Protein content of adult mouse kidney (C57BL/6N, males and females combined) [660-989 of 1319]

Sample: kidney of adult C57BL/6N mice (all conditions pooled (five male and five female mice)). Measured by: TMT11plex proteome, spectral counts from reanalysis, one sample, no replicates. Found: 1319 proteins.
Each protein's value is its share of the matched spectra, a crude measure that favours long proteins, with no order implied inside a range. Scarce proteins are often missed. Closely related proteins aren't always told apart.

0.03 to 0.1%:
Aars1 – Alanine--tRNA ligase, cytoplasmic
Abcg2 – Broad substrate specificity ATP-binding cassette transporter ABCG2
Abhd11 – sn-1-specific diacylglycerol lipase ABHD11
Acnat1 – Acyl-coenzyme A amino acid N-acyltransferase 1
Acot4 – Peroxisomal succinyl-coenzyme A thioesterase
Actr2 – Actin-related protein 2
Ahsg – Alpha-2-HS-glycoprotein
Akr1c19 – Aldo-keto reductase family 1, member C19
Amt – Aminomethyltransferase, mitochondrial
Ank3 – Ankyrin-3
Ap1g1 – AP-1 complex subunit gamma-1
Apmap – Adipocyte plasma membrane-associated protein
Arcn1 – Coatomer subunit delta
Arpc1a – Actin-related protein 2/3 complex subunit 1A
Arpc2 – Actin-related protein 2/3 complex subunit 2
As3mt – Arsenite methyltransferase
Asah1 – Acid ceramidase
Atox1 – Copper transport protein ATOX1
Atp5f1d – ATP synthase F(1) complex subunit delta, mitochondrial
Atp5mk – ATP synthase F(0) complex subunit k, mitochondrial
Atp5pf – ATP synthase peripheral stalk subunit F6, mitochondrial
Atp6v0d1 – V-type proton ATPase subunit d 1
Atp6v1c1 – V-type proton ATPase subunit C 1
Atp6v1g1 – V-type proton ATPase subunit G 1
Bckdhb – 2-oxoisovalerate dehydrogenase subunit beta, mitochondrial
Ca12 – Carbonic anhydrase 12
Capn2 – Calpain-2 catalytic subunit
Cluh – Clustered mitochondria protein homolog
Copb1 – Coatomer subunit beta
Crygd – Gamma-crystallin D
Crygs – Gamma-crystallin S
Ctnnb1 – Catenin beta-1
Ctsh – Pro-cathepsin H
Cyb5r3 – NADH-cytochrome b5 reductase 3
Cyp2d26 – Cytochrome P450 2D26
Dctn2 – Dynactin subunit 2
Ddb1 – DNA damage-binding protein 1
Ddt – D-dopachrome decarboxylase
Ddx1 – ATP-dependent RNA helicase DDX1
Ddx5 – Probable ATP-dependent RNA helicase DDX5
Dnajc13 – DnaJ heat shock protein family (Hsp40) member C13
Dnpep – Aspartyl aminopeptidase
Echdc1 – Ethylmalonyl-CoA decarboxylase
Echdc3 – Enoyl-CoA hydratase domain-containing protein 3, mitochondrial
Eef1b – Elongation factor 1-beta
Ehd3 – EH domain-containing protein 3
Enpp3 – Ectonucleotide pyrophosphatase/phosphodiesterase family member 3
Ephx1 – Epoxide hydrolase 1
Eps8l2 – Epidermal growth factor receptor kinase substrate 8-like protein 2
Erlin2 – Erlin-2
Erp44 – Endoplasmic reticulum resident protein 44
Fabp3 – Fatty acid-binding protein, heart
Fam151a – Protein FAM151A
Fech – Ferrochelatase, mitochondrial
Fkbp2 – Peptidyl-prolyl cis-trans isomerase FKBP2
Folh1 – Glutamate carboxypeptidase 2
Galk1 – Galactokinase
Gars1 – Glycine--tRNA ligase
Gas2 – Growth arrest-specific protein 2
Gclm – Glutamate--cysteine ligase regulatory subunit
Gipc2 – PDZ domain-containing protein GIPC2
Gldc – Glycine dehydrogenase (decarboxylating), mitochondrial
Gna11 – Guanine nucleotide-binding protein subunit alpha-11
Gpx3 – Glutathione peroxidase 3
Gpx4 – Phospholipid hydroperoxide glutathione peroxidase GPX4
Hacl1 – 2-hydroxyacyl-CoA lyase 1
Hdhd2 – Haloacid dehalogenase-like hydrolase domain-containing protein 2
Hdlbp – Vigilin
Hebp1 – Heme-binding protein 1
Hnrnpab – Heterogeneous nuclear ribonucleoprotein A/B
Hpd – 4-hydroxyphenylpyruvate dioxygenase
Hsd17b8 – (3R)-3-hydroxyacyl-CoA dehydrogenase
Kmo – Kynurenine 3-monooxygenase
Krt18 – Keratin, type I cytoskeletal 18
Lactb – Serine beta-lactamase-like protein LACTB, mitochondrial
Lcp1 – Plastin-2
Lgals1 – Galectin-1
Lgmn – Legumain
Mat2a – S-adenosylmethionine synthase isoform type-2
Me3 – NADP-dependent malic enzyme, mitochondrial
Mettl26 – Methyltransferase-like 26
Mpc1 – Mitochondrial pyruvate carrier 1
Mtch2 – Mitochondrial carrier homolog 2
Myl6 – Myosin light polypeptide 6
Mylk – Myosin light chain kinase, smooth muscle
Myo7b – Unconventional myosin-VIIb
Ndufa11 – NADH dehydrogenase [ubiquinone] 1 alpha subcomplex subunit 11
Ndufa12 – NADH dehydrogenase [ubiquinone] 1 alpha subcomplex subunit 12
Ndufa13 – NADH dehydrogenase [ubiquinone] 1 alpha subcomplex subunit 13
Ndufa6 – NADH dehydrogenase [ubiquinone] 1 alpha subcomplex subunit 6
Ndufab1 – Acyl carrier protein, mitochondrial
Ndufb10 – NADH dehydrogenase [ubiquinone] 1 beta subcomplex subunit 10
Ndufb6 – NADH dehydrogenase [ubiquinone] 1 beta subcomplex subunit 6
Ndufb9 – NADH dehydrogenase [ubiquinone] 1 beta subcomplex subunit 9
Ndufc2 – NADH dehydrogenase [ubiquinone] 1 subunit C2
Ndufs5 – NADH dehydrogenase [ubiquinone] iron-sulfur protein 5
Ndufs7 – NADH dehydrogenase [ubiquinone] iron-sulfur protein 7, mitochondrial
Ndufv2 – NADH dehydrogenase [ubiquinone] flavoprotein 2, mitochondrial
Npl – N-acetylneuraminate lyase
Nqo1 – NAD(P)H dehydrogenase [quinone] 1
Nucb1 – Nucleobindin-1
Otub1 – Ubiquitin thioesterase OTUB1
Pa2g4 – Proliferation-associated protein 2G4
Pafah1b2 – Platelet-activating factor acetylhydrolase IB subunit alpha2
Pcbp2 – Poly(rC)-binding protein 2
Pdhx – Pyruvate dehydrogenase protein X component, mitochondrial
Pepd – Xaa-Pro dipeptidase
Pfkl – ATP-dependent 6-phosphofructokinase, liver type
Pfkp – ATP-dependent 6-phosphofructokinase, platelet type
Phpt1 – 14 kDa phosphohistidine phosphatase
Picalm – Phosphatidylinositol-binding clathrin assembly protein
Pip4k2c – Phosphatidylinositol 5-phosphate 4-kinase type-2 gamma
Prkcsh – Glucosidase 2 subunit beta
Prodh2 – Hydroxyproline dehydrogenase
Prps1 – Ribose-phosphate pyrophosphokinase 1
Psma2 – Proteasome subunit alpha type-2
Psma3 – Proteasome subunit alpha type-3
Psma6 – Proteasome subunit alpha type-6
Psmb1 – Proteasome subunit beta type-1
Psmb3 – Proteasome subunit beta type-3
Psmb4 – Proteasome subunit beta type-4
Psmb5 – Proteasome subunit beta type-5
Psmc1 – 26S proteasome regulatory subunit 4
Psmc4 – 26S proteasome regulatory subunit 6B
Psmd11 – 26S proteasome non-ATPase regulatory subunit 11
Psmd2 – 26S proteasome non-ATPase regulatory subunit 2
Ptges3 – Prostaglandin E synthase 3
Pxn – Paxillin
Qprt – Nicotinate-nucleotide pyrophosphorylase [carboxylating]
Rab10 – Ras-related protein Rab-10
Ran – GTP-binding nuclear protein Ran
Rbbp9 – Serine hydrolase RBBP9
Rpl10a – Large ribosomal subunit protein uL1
Rpl14 – Large ribosomal subunit protein eL14
Rpl15 – Large ribosomal subunit protein eL15
Rpl18a – Large ribosomal subunit protein eL20
Rpl23a – Large ribosomal subunit protein uL23
Rpl24 – Large ribosomal subunit protein eL24
Rpl26 – Large ribosomal subunit protein uL24
Rpl27 – Large ribosomal subunit protein eL27
Rpl30 – Large ribosomal subunit protein eL30
Rpl31 – Large ribosomal subunit protein eL31
Rpl9 – Large ribosomal subunit protein uL6
Rpn2 – Dolichyl-diphosphooligosaccharide--protein glycosyltransferase subunit 2
Rps12 – Small ribosomal subunit protein eS12
Rps15 – Small ribosomal subunit protein uS19
Rps15a – Small ribosomal subunit protein uS8
Rps23 – Small ribosomal subunit protein uS12
Rrbp1 – Ribosome-binding protein 1
S100a6 – Protein S100-A6
Sar1b – Small COPII coat GTPase SAR1B
Scpep1 – Retinoid-inducible serine carboxypeptidase
Scrn2 – Secernin-2
Sephs2 – Selenide, water dikinase 2
Septin2 – Septin-2
Serpina3k – Serine protease inhibitor A3K
Slc22a12 – Solute carrier family 22 member 12
Slc22a6 – Solute carrier family 22 member 6
Slc25a1 – Tricarboxylate transport protein, mitochondrial
Slc25a20 – Mitochondrial carnitine/acylcarnitine carrier protein
Slc5a2 – Sodium/glucose cotransporter 2
Slc5a8 – Sodium-coupled monocarboxylate transporter 1
Smpdl3a – Cyclic GMP-AMP phosphodiesterase SMPDL3A
Snx2 – Sorting nexin-2
Snx3 – Sorting nexin-3
Snx6 – Sorting nexin-6
Ssb – Lupus La protein homolog
Tgm2 – Protein-glutamine gamma-glutamyltransferase 2
Tmed2 – Transmembrane emp24 domain-containing protein 2
Tmt1b – Thiol S-methyltransferase TMT1B
Txndc17 – Thioredoxin domain-containing protein 17
Ube2v1 – Ubiquitin-conjugating enzyme E2 variant 1
Ugt3a1 – UDP-glucuronosyltransferase 3A1
Umod – Uromodulin
Uqcrh – Cytochrome b-c1 complex subunit 6, mitochondrial
Uroc1 – Urocanate hydratase
Uso1 – General vesicular transport factor p115
Vdac3 – Non-selective voltage-gated ion channel VDAC3
Vps29 – Vacuolar protein sorting-associated protein 29

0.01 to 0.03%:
Acp6 – Lysophosphatidic acid phosphatase type 6
Acsf3 – Malonate--CoA ligase ACSF3, mitochondrial
Adss2 – Adenylosuccinate synthetase isozyme 2
Akr1c18 – Aldo-keto reductase family 1 member C18
Akr1e2 – 1,5-anhydro-D-fructose reductase
Anxa3 – Annexin A3
Ap2m1 – AP-2 complex subunit mu
Arl3 – ADP-ribosylation factor-like protein 3
Arl8b – ADP-ribosylation factor-like protein 8B
Arpc1b – Actin-related protein 2/3 complex subunit 1B
Arpc3 – Actin-related protein 2/3 complex subunit 3
Arpc4 – Actin-related protein 2/3 complex subunit 4
Atad3a – ATPase family AAA domain-containing protein 3A
Atp6v1f – V-type proton ATPase subunit F
Bcap31 – B-cell receptor-associated protein 31
Cald1 – Caldesmon 1
Capns1 – Calpain small subunit 1
Capzb – F-actin-capping protein subunit beta
Cbr4 – 3-oxoacyl-[acyl-carrier-protein] reductase
Chchd3 – MICOS complex subunit Mic19
Cnn1 – Calponin-1
Cnn3 – Calponin-3
Cope – Coatomer subunit epsilon
Coro1c – Coronin-1C
Cox7c – Cytochrome c oxidase subunit 7C, mitochondrial
Cpne3 – Copine-3
Cpt1b – Carnitine O-palmitoyltransferase 1, muscle isoform
Crym – Ketimine reductase mu-crystallin
Csrp1 – Cysteine and glycine-rich protein 1
Ctnnd1 – Catenin delta-1
Dbnl – Drebrin-like protein
Ddost – Dolichyl-diphosphooligosaccharide--protein glycosyltransferase 48 kDa subunit
Dnaja3 – DnaJ homolog subfamily A member 3, mitochondrial
Dpy30 – Protein dpy-30 homolog
Eif4a2 – Eukaryotic initiation factor 4A-II
Epb41l3 – Band 4.1-like protein 3
Erp29 – Endoplasmic reticulum resident protein 29
Fxyd2 – Sodium/potassium-transporting ATPase subunit gamma
G3bp1 – Ras GTPase-activating protein-binding protein 1
G6pc1 – Glucose-6-phosphatase catalytic subunit 1
G6pdx – Glucose-6-phosphate 1-dehydrogenase X
Gbe1 – 1,4-alpha-glucan-branching enzyme
Gcn1 – Stalled ribosome sensor GCN1
Gfm1 – Elongation factor G, mitochondrial
Gimap4 – GTPase IMAP family member 4
Glrx3 – Glutaredoxin-3
Gm6793 – Heterogeneous nuclear ribonucleoprotein A3
Gmfb – Glia maturation factor beta
Gmpr – GMP reductase 1
Gmps – GMP synthase [glutamine-hydrolyzing]
Gnb1 – Guanine nucleotide-binding protein G(I)/G(S)/G(T) subunit beta-1
Gng12 – Guanine nucleotide-binding protein G(I)/G(S)/G(O) subunit gamma-12
Gpd1l – Glycerol-3-phosphate dehydrogenase 1-like protein
Gspt1 – Eukaryotic peptide chain release factor GTP-binding subunit ERF3A
H2bc4 – Histone H2B type 1-C/E/G
Hdgf – Hepatoma-derived growth factor
Hnrnpc – Heterogeneous nuclear ribonucleoproteins C1/C2
Hnrnpl – Heterogeneous nuclear ribonucleoprotein L
Hnrnpm – Heterogeneous nuclear ribonucleoprotein M
Hoga1 – 4-hydroxy-2-oxoglutarate aldolase, mitochondrial
Ide – Insulin-degrading enzyme
Isoc1 – Isochorismatase domain-containing protein 1
Itpa – Inosine triphosphate pyrophosphatase
Kars1 – Lysine--tRNA ligase
Kgd4 – Alpha-ketoglutarate dehydrogenase component 4
Khdrbs1 – KH domain-containing, RNA-binding, signal transduction-associated protein 1
L2hgdh – L-2-hydroxyglutarate dehydrogenase, mitochondrial
Lims1 – LIM and senescent cell antigen-like-containing domain protein 1
Lpp – Lipoma-preferred partner homolog
Lrrc59 – Leucine-rich repeat-containing protein 59
Lypla2 – Acyl-protein thioesterase 2
Mcee – Methylmalonyl-CoA epimerase, mitochondrial
Micos13 – MICOS complex subunit MIC13
Mif – Macrophage migration inhibitory factor
Mrpl12 – Large ribosomal subunit protein bL12m
Mrpl40 – Large ribosomal subunit protein mL40
Mtap – S-methyl-5'-thioadenosine phosphorylase
Mtnd5 – NADH-ubiquinone oxidoreductase chain 5
Mtpn – Myotrophin
Mtx1 – Metaxin-1
Nadk2 – NAD kinase 2, mitochondrial
Nap1l1 – Nucleosome assembly protein 1-like 1
Naxe – NAD(P)H-hydrate epimerase
Ndrg2 – Protein NDRG2
Ndufa2 – NADH dehydrogenase [ubiquinone] 1 alpha subcomplex subunit 2
Ndufb3 – NADH dehydrogenase [ubiquinone] 1 beta subcomplex subunit 3
Ndufb8 – NADH dehydrogenase [ubiquinone] 1 beta subcomplex subunit 8, mitochondrial
Ndufs4 – NADH dehydrogenase [ubiquinone] iron-sulfur protein 4, mitochondrial
Nfs1 – Cysteine desulfurase
Nomo1 – BOS complex subunit NOMO1
Npepps – Puromycin-sensitive aminopeptidase
Nsf – Vesicle-fusing ATPase
Pcbd1 – Pterin-4-alpha-carbinolamine dehydratase
Pdlim5 – PDZ and LIM domain protein 5
Pgrmc1 – Membrane-associated progesterone receptor component 1
Pmpca – Mitochondrial-processing peptidase subunit alpha
Podxl – Podocalyxin
Ppp2ca – Serine/threonine-protein phosphatase 2A catalytic subunit alpha isoform
Prkar2a – cAMP-dependent protein kinase type II-alpha regulatory subunit
Psma5 – Proteasome subunit alpha type-5
Psmb2 – Proteasome subunit beta type-2
Psmb6 – Proteasome subunit beta type-6
Psmb7 – Proteasome subunit beta type-7
Psmc2 – 26S proteasome regulatory subunit 7
Psmd1 – 26S proteasome non-ATPase regulatory subunit 1
Psmd4 – 26S proteasome non-ATPase regulatory subunit 4
Psme2 – Proteasome activator complex subunit 2
Ptgr3 – Prostaglandin reductase-3
Ptms – Parathymosin
Pygb – Glycogen phosphorylase, brain form
Qars1 – Glutamine--tRNA ligase
Rab21 – Ras-related protein Rab-21
Rpl11 – Large ribosomal subunit protein uL5
Rpl12 – Large ribosomal subunit protein uL11
Rpl18 – Large ribosomal subunit protein eL18
Rpl22 – Large ribosomal subunit protein eL22
Rpl23 – Large ribosomal subunit protein uL14
Rpl27a – Large ribosomal subunit protein uL15
Rpl28 – Large ribosomal subunit protein eL28
Rpl29 – Large ribosomal subunit protein eL29
Rpl35a – Large ribosomal subunit protein eL33
Rplp2 – Large ribosomal subunit protein P2
Rps14 – Small ribosomal subunit protein uS11
Rps17 – Small ribosomal subunit protein eS17
Rps24 – Small ribosomal subunit protein eS24
Rps25 – Small ribosomal subunit protein eS25
S100a1 – Protein S100-A1
Sacm1l – Phosphatidylinositol-3-phosphatase SAC1
Sec22b – Vesicle-trafficking protein SEC22b
Sec23a – Protein transport protein Sec23A
Sec24c – SEC24 homolog C, COPII coat complex component
Serpina1a – Alpha-1-antitrypsin 1-1
Serpina1e – Alpha-1-antitrypsin 1-5
Sfpq – Splicing factor, proline- and glutamine-rich
Sfxn2 – Sideroflexin-2
Slc12a3 – Solute carrier family 12 member 3
Slc5a10 – Sodium/mannose cotransporter SLC5A10
Slc67a1 – Solute carrier family 22 member 18
Snx5 – Sorting nexin-5
Sri – Sorcin
Timm13 – Mitochondrial import inner membrane translocase subunit Tim13
Tmed10 – Transmembrane emp24 domain-containing protein 10
Tnpo1 – Transportin-1
Tpk1 – Thiamine pyrophosphokinase 1
Tpm1 – Tropomyosin alpha-1 chain
Tpt1 – Translationally-controlled tumor protein
Tubb5 – Tubulin beta-5 chain
Vapa – Vesicle-associated membrane protein-associated protein A
Vapb – Vesicle-associated membrane protein-associated protein B
Vat1 – Synaptic vesicle membrane protein VAT-1 homolog
Vwa5a – von Willebrand factor A domain-containing protein 5A